GLT8D2 Glycosyltransferase 8 domain-containing protein 2, Homo sapiens

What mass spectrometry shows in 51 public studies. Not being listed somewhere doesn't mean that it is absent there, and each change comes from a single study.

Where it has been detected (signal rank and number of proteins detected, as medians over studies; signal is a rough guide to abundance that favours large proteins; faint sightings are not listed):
• cultured adipocytes: no. 450 of 6000 (1 study)
• OV231 cells: no. 1800 of 7200 (1 study)
• articular chondrocytes: no. 2200 of 7200 (1 study)
• fibroblasts (Homo sapiens with Human betaherpesvirus 5): no. 2100 of 6900 (1 study)
• fibroblasts: no. 2500 of 6800 (5 studies, 830 to 3900)
• HFFF-TERT fibroblasts (Homo sapiens with human cytomegalovirus): no. 2400 of 5800 (1 study)
• HFFF-TERT fibroblasts (Homo sapiens with Vaccinia virus): no. 2500 of 5800 (1 study)
• HFF-1 cells (Homo sapiens with Human betaherpesvirus 5): no. 2400 of 5100 (1 study)
• gingival fibroblasts (Homo sapiens with Human alphaherpesvirus 1): no. 2500 of 5200 (1 study)
• skin fibroblasts: no. 2600 of 5100 (4 studies, 2400 to 5600)
• synovial fibroblasts: no. 3000 of 6000 (1 study)
• HFFF-TERT fibroblasts: no. 2900 of 5700 (1 study)
• bone marrow mesenchymal stem cells: no. 2500 of 4000 (1 study)
• pancreatic cancer cells: no. 2600 of 4000 (1 study)
• HSMM-C3 cells: no. 2700 of 4100 (1 study)
• HFF-1 cells: no. 3500 of 7200 (2 studies, 2100 to 4900)
• synovial membrane: no. 3500 of 7000 (1 study)
• IMR-90 cells: no. 3600 of 7500 (1 study)
• fibroblasts (Homo sapiens with Murine respirovirus): no. 3700 of 7300 (1 study)
• dermal fibroblasts: no. 3300 of 5900 (5 studies, 1200 to 4500)
• temporal artery: no. 2800 of 4200 (1 study)
• TIG-3 cells: no. 3900 of 6700 (1 study)
• HFFF2 cells: no. 3900 of 6700 (1 study)
• bone marrow mesenchymal stromal cells: no. 3600 of 5800 (1 study)
• SaOS-2 cells: no. 4100 of 7000 (1 study)
• lentoid bodies: no. 4900 of 8700 (1 study)
• BJ-5ta cells: no. 4300 of 6400 (1 study)
• A2780 cells: no. 4800 of 7600 (2 studies, 4700 to 4900)
• hepatic stellate cells: no. 4500 of 6400 (1 study)
• OV81.2 cells: no. 4900 of 7200 (1 study)
• induced pluripotent stem cells: no. 5600 of 8000 (1 study)
• HCT116 cells: no. 7000 of 11000 (1 study)
• 1321N1 cells: no. 7100 of 11000 (1 study)
• HEK293 cells: no. 7300 of 11000 (1 study)

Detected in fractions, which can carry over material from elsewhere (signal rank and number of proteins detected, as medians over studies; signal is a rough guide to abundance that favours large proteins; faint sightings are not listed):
• engineered vascular tissue, soluble extract: no. 2300 of 8100 (1 study)
• engineered vascular tissue, ECM-enriched extract (guanidine): no. 2300 of 7800 (1 study)

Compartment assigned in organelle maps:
• Golgi apparatus: MRC-5 cells
• golgi apparatus: SGBS adipocytes

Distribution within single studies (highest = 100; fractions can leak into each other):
• HCC38 cells 100, BT-20 cells 95, MDA-MB-157 cells 53, T47D cells 41, down to CAL-51 cells 15

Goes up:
• 6 Gy irradiation (48 h) vs untreated, in PBRM1 knockout cells, in human 1BR3-hTERT immortalized fibroblasts: 2-fold (n=2)
• osteogenic induction for 14 days vs growth medium (day 0), mock control cells, in human ASC/TERT1 adipose-derived mesenchymal stem cells carrying an empty vector: 4.4-fold (n=3)
• MG132 (from 2 h after infection) vs no MG132, in vaccinia virus infection at 12 h, in human HFFF-TERT fibroblasts: 1.3-fold (n=3)
• replicative senescent vs proliferative, both ATP-supplemented, in NP-40-insoluble fraction of human IMR90 lung fibroblasts: 1.5-fold (n=4)
• MZ1-resistant vs parental, in human SUM159 breast cancer cells: quantified only in MZ1-resistant (n=4)

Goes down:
• omipalisib vs DMSO, in CT5-3hTERT cancer-associated fibroblast spheroids: 2.9-fold (n=3)
• conversion into adipocyte-like cells vs non-converted fibroblasts, in normal human dermal fibroblasts cultured in vitro: 3.1-fold (n=6)
• hypoxia (1% O2, 1 week) vs normoxia (21% O2), in human HEK293 wild-type cells: quantified only in Normoxia (n=3)
• HCMV infection (72 h) vs mock, in wild-type cells, in human HFF-1 foreskin fibroblasts: 2.1-fold (n=4)
• HCMV infection (72 h) vs mock, in ZAP knockout cells, in human HFF-1 foreskin fibroblasts: 1.7-fold (n=4)
• induced hepatocytes vs iPSCs, both control, in induced hepatocytes differentiated from human iPSCs in culture vs human induced pluripotent stem cells: quantified only in iPSC control (n=5)
• day 1 vs day 0 of neuronal differentiation, in H9 human embryonic stem cells differentiating into induced neurons by NGN2 induction: 1.3-fold (n=2)
• day 2 vs day 0 of neuronal differentiation, in H9 human embryonic stem cells differentiating into induced neurons by NGN2 induction: 3.3-fold (n=2)
• day 4 vs day 0 of neuronal differentiation, in H9 human embryonic stem cells differentiating into induced neurons by NGN2 induction: 9.5-fold (n=2)
• day 6 vs day 0 of neuronal differentiation, in H9 human embryonic stem cells differentiating into induced neurons by NGN2 induction: 17-fold (n=2); this study has 3 more such comparisons
• iPSC 201B7 vs parental dermal fibroblasts, in human induced pluripotent stem cells 201B7 vs human dermal fibroblasts HDF1388 in culture: quantified only in Fibroblasts (n=3)
• differentiation day 1 (24 h) vs proliferating myoblasts (day -1), in immortalized human KM155C25 skeletal muscle satellite cells: 1.5-fold (n=3)
• wheldone (1 µM, 24 h) vs DMSO, in human OV231 ovarian cancer cells: 1.6-fold (n=3)